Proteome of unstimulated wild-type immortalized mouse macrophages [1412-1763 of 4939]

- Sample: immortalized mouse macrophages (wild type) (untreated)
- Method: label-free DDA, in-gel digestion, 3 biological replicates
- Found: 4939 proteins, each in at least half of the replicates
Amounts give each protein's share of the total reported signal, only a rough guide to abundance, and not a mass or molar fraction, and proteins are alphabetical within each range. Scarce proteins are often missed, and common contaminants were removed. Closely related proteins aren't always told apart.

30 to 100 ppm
Gene	Accession
Aaas	P58742
Abr	Q5SSL4
Acat2	Q8CAY6
Acot13	Q9CQR4
Acot9	Q9R0X4
Acp6	Q8BP40
Adi1	Q99JT9
Adrm1	Q9JKV1
Adss1	P28650
Afg2a	Q3UMC0
Aifm2	Q8BUE4
Aim2	Q91VJ1
Ak3	Q9WTP7
Alg3	Q8K2A8
Amdhd2	Q8JZV7
Ankrd28	Q505D1
Anxa11	P97384
Ap2m1	P84091
Ap2s1	P62743
Araf	P04627
Arf6	P62331
Arg1	Q61176
Arl1	P61211
Arl6ip5	Q8R5J9
Atg3	Q9CPX6
Atl3	Q91YH5
Atm	Q62388
Atp5f1d	Q9D3D9
Atp6v0c	P63082
Atp6v1f	Q9D1K2
Atp6v1g1	Q9CR51
Aup1	P70295
B4galnt1	Q09200
Bag2	Q91YN9
Bak1	O08734
Bcap31	Q61335
Bcat1	P24288
Bclaf1	Q8K019
Birc6	O88738
Bst2	Q8R2Q8
Bub1b	Q9Z1S0
Capns1	O88456
Cbfb	Q08024
Cbl	P22682
Ccar2	Q8VDP4
Ccdc88b	Q4QRL3
Cdk18	Q04899
Cdk4	P30285
Cdv3	Q4VAA2
Chmp3	Q9CQ10
Cip2a	Q8BWY9
Cisd2	Q9CQB5
Clint1	Q99KN9
Cltb	Q6IRU5
Cnot10	Q8BH15
Coasy	Q9DBL7
Commd9	Q8K2Q0
Copg2	Q9QXK3
Cops3	O88543
Cops7a	Q9CZ04
Cox5b	P19536
Cpne3	Q8BT60
Cpsf2	O35218
Cpsf6	Q6NVF9
Crnkl1	P63154
Csnk1a1	Q8BK63
Csnk2b	P67871
Cstf2	Q8BIQ5
Cstf3	Q99LI7
Ctbp2	P56546
Ctsc	P97821
Ctsf	Q9R013
Cul5	Q9D5V5
Cyb5r1	Q9DB73
Cybb	Q61093
Cyth4	Q80YW0
Ddi2	A2ADY9
Ddx10	Q80Y44
Ddx41	Q91VN6
Deptor	Q570Y9
Dhrs7b	Q99J47
Dnajc8	Q6NZB0
Dusp3	Q9D7X3
Dync1i2	O88487
Dynll2	Q9D0M5
Edc4	Q3UJB9
Eif2b5	Q8CHW4
Elac2	Q80Y81
Elp4	Q9ER73
Elp6	Q8BK75
Emc2	Q9CRD2
Emc3	Q99KI3
Emc7	Q9EP72
Erap1	Q9EQH2
Erlin2	Q8BFZ9
Esyt1	Q3U7R1
Ewsr1	Q61545
Fam98b	Q80VD1
Fau	P62862
Fcer1g	P20491
Fcgr1	P26151
Fcho2	Q3UQN2
Fibp	Q9JI19
Fkbp2	P45878
Flad1	Q8R123
Foxred1	Q3TQB2
Gak	Q99KY4
Galk2	Q68FH4
Gar1	Q9CY66
Gclc	P97494
Gemin5	Q8BX17
Ggps1	Q9WTN0
Gmip	Q6PGG2
Gnaq	P21279
Gns	Q8BFR4
Gphn	Q8BUV3
Gpt	Q8QZR5
Grhpr	Q91Z53
Grwd1	Q810D6
Gtf2e2	Q9D902
Gtf2f2	Q8R0A0
Gtf2h2	Q9JIB4
Gtpbp1	O08582
Gyg1	Q9R062
Hibadh	Q99L13
Hm13	Q9D8V0
Hmgcl	P38060
Hmox2	O70252
Hnrnph2	P70333
Hnrnpul1	Q8VDM6
Hsd17b11	Q9EQ06
Hspbp1	Q99P31
Idi1	P58044
Igbp1	Q61249
Ilk	O55222
Imp4	Q8VHZ7
Impdh1	P50096
Inf2	Q0GNC1
Ipo11	Q8K2V6
Iqgap2	Q3UQ44
Itga6	Q61739
Kctd12	Q6WVG3
Kif11	Q6P9P6
Kif22	Q3V300
Kif4	P33174
Kifbp	Q6ZPU9
Klc1	O88447
Krr1	Q8BGA5
Lamp1	P11438
Lamtor1	Q9CQ22
Lbr	Q3U9G9
Lgmn	O89017
Lipa	Q9Z0M5
Lmf2	Q8C3X8
Lrrc47	Q505F5
Lsm4	Q9QXA5
Luc7l2	Q7TNC4
Luc7l3	Q5SUF2
Mad2l1	Q9Z1B5
Mapk3	Q63844
Mapkapk2	P49138
Mcts1	Q9DB27
Mecr	Q9DCS3
Med30	Q9CQI9
Memo1	Q91VH6
Mlec	Q6ZQI3
Mmut	P16332
Morf4l1	P60762
Mov10	P23249
Mrpl46	Q9EQI8
Mrps27	Q8BK72
Mrps28	Q9CY16
Mrps34	Q9JIK9
Msto1	Q2YDW2
Mtatp8	P03930
Mtpn	P62774
Myadm	O35682
Mydgf	Q9CPT4
Myo1c	Q9WTI7
Myo1f	P70248
Naa10	Q9QY36
Ncaph	Q8C156
Ndufa12	Q7TMF3
Ndufa13	Q9ERS2
Ndufa8	Q9DCJ5
Ndufb10	Q9DCS9
Ndufs4	Q9CXZ1
Nfs1	Q9Z1J3
Nip7	Q9CXK8
Nisch	Q80TM9
Nit2	Q9JHW2
Nln	Q91YP2
Noc3l	Q8VI84
Nop16	Q9CPT5
Nop9	Q8BMC4
Npl	Q9DCJ9
Nploc4	P60670
Npm3	Q9CPP0
Nub1	P54729
Nup160	Q9Z0W3
Nup188	Q6ZQH8
Nup43	P59235
Nup54	Q8BTS4
Nxf1	Q99JX7
Os9	Q8K2C7
Osgep	Q8BWU5
P2rx7	Q9Z1M0
Paat	Q9D2Q3
Pak1ip1	Q9DCE5
Parp9	Q8CAS9
Parvb	Q9ES46
Pbdc1	Q9D0B6
Pc	Q05920
Pdcd10	Q8VE70
Pdlim5	Q8CI51
Pgm2	Q7TSV4
Pgs1	Q8BHF7
Pigt	Q8BXQ2
Pin1	Q9QUR7
Plpbp	Q9Z2Y8
Poldip3	Q8BG81
Polr2e	Q80UW8
Ppil1	Q9D0W5
Ppp1cb	P62141
Ppp2r5a	Q6PD03
Ppp3ca	P63328
Ppp5c	Q60676
Ppp6r1	Q7TSI3
Ppp6r3	Q922D4
Prkag1	O54950
Prkar2a	P12367
Prkci	Q62074
Prpf4	Q9DAW6
Prpf40a	Q9R1C7
Prpsap1	Q9D0M1
Prrc2c	Q3TLH4
Psmg1	Q9JK23
Ptpn11	P35235
Ptpn23	Q6PB44
Pus1	Q9WU56
Pycr3	Q9DCC4
Qki	Q9QYS9
Rab18	P35293
Rab21	P35282
Rab31	Q921E2
Rab3gap1	Q80UJ7
Rabl3	Q9D4V7
Rac1	P63001
Rad18	Q9QXK2
Rad21	Q61550
Rad50	P70388
Rap2c	Q8BU31
Rbm17	Q8JZX4
Rbm19	Q8R3C6
Rfc2	Q9WUK4
Rfc5	Q9D0F6
Rnmt	Q9D0L8
Rock2	P70336
Rpf2	Q9JJ80
Rps6ka3	P18654
Rragc	Q99K70
Rrp9	Q91WM3
RtcA	Q9D7H3
Rtn3	Q9ES97
Rufy1	Q8BIJ7
S100a6	P14069
Safb2	Q80YR5
Sart1	Q9Z315
Sbno1	Q689Z5
Scfd1	Q8BRF7
Sec11a	Q9R0P6
Sec23ip	Q6NZC7
Sf1	Q64213
Sf3b4	Q8QZY9
Sgta	Q8BJU0
Sh3bgrl	Q9JJU8
Sh3gl1	Q62419
Sh3glb1	Q9JK48
Skp1	Q9WTX5
Slc16a3	P57787
Slc25a22	Q9D6M3
Slc25a24	Q8BMD8
Slc38a1	Q8K2P7
Smyd3	Q9CWR2
Snrpe	P62305
Snrpg	P62309
Snx12	O70493
Snx8	Q8CFD4
Son	Q9QX47
Sqstm1	Q64337
Srp14	P16254
Srsf9	Q9D0B0
Stat6	P52633
Steap3	Q8CI59
Stk24	Q99KH8
Stk38	Q91VJ4
Strip1	Q8C079
Sumo2	P61957
Sun2	Q8BJS4
Tapbp	Q9R233
Tars2	Q3UQ84
Tbl2	Q9R099
Tbl3	Q8C4J7
Tcf25	Q8R3L2
Tcof1	O08784
Tdrkh	Q80VL1
Tfip11	Q9ERA6
Thoc1	Q8R3N6
Thoc2	B1AZI6
Tlr2	Q9QUN7
Tm9sf2	P58021
Tmco1	Q921L3
Tmem33	Q9CR67
Tmem43	Q9DBS1
Tmod3	Q9JHJ0
Tmsb4x	P20065
Tollip	Q9QZ06
Tomm22	Q9CPQ3
Trappc12	Q8K2L8
Trim25	Q61510
Trim32	Q8CH72
Trmt2a	Q8BNV1
Trmt6	Q8CE96
Tsfm	Q9CZR8
Ttf2	Q5NC05
Tuba4a	P68368
Uba6	Q8C7R4
Ube3a	O08759
Ubxn1	Q922Y1
Uchl3	Q9JKB1
Ufl1	Q8CCJ3
Ugt1a7	Q6ZQM8
Uqcrq	Q9CQ69
Usp39	Q3TIX9
Usp4	P35123
Usp7	Q6A4J8
Utp18	Q5SSI6
Vps33a	Q9D2N9
Vps35l	Q8BWQ6
Wbp11	Q923D5
Wdfy4	E9Q2M9
Wdr3	Q8BHB4
Wdr74	Q8VCG3
Wdr91	Q7TMQ7
Wipf1	Q8K1I7
Xdh	Q00519
Xpo6	Q924Z6
Yars2	Q8BYL4
Ythdf3	Q8BYK6
Zc3h15	Q3TIV5
Zdhhc13	Q9CWU2
Zw10	O54692